ubiV (Ubiquinone biosynthesis protein UbiV) in Escherichia coli

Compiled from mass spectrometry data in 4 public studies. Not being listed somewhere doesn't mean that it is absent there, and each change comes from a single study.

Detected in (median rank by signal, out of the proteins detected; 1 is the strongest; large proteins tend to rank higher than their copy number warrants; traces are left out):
- cultured cells  #1600 of 2600 (3 studies, 1500 to 1800)

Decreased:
- uropathogenic Escherichia coli CFT073 cells grown in MOPS glucose minimal medium | aerobic vs anaerobic growth, wild type | 6.6-fold (n=3)
- Escherichia coli K-12 MG1655 cells grown in MOPS glucose minimal medium | aerobic vs anaerobic growth, wild type | 4.1-fold (n=3)
- Escherichia coli BW25113 cells grown anaerobically in LB with nitrate | 2,2'-dipyridyl (iron chelation) vs no chelator, in tusA deletion | quantified only in ΔtusA (n=3)